## Targeted oxylipins in white adipose tissue of sedentary adult male F344 rats

This material is white adipose tissue from 6-month-old male Fischer 344 rats that served as sedentary controls in an endurance-training study, spending daily sessions in a stationary treadmill lane. Oxylipins are bioactive lipid mediators formed when cyclooxygenases, lipoxygenases or cytochrome P450 enzymes oxidise arachidonic, linoleic and other polyunsaturated fatty acids. Here they were purified by solid-phase extraction and quantified with a targeted panel.

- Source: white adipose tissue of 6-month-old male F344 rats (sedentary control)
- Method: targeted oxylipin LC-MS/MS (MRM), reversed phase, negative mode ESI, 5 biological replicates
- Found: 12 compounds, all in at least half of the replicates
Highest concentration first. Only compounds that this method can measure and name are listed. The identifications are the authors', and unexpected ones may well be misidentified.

| rank | name |
| --- | --- |
| 1 | PGE2 |
| 2 | 9-HETE |
| 3 | 13-HODE |
| 4 | 11,12-EpETrE |
| 5 | 9-HOTrE |
| 6 | 9-HODE |
| 7 | 13-HpODE |
| 8 | 12-HETE |
| 9 | 9,10-DiHOME |
| 10 | 13-oxoODE |
| 11 | 5-HETE |
| 12 | 8,9-EpETrE |

PGE2, made from arachidonic acid by cyclooxygenase, is the most abundant oxylipin in this panel. Next come 9-HETE, the linoleic acid-derived 13-HODE and the cytochrome P450 epoxide 11,12-EpETrE.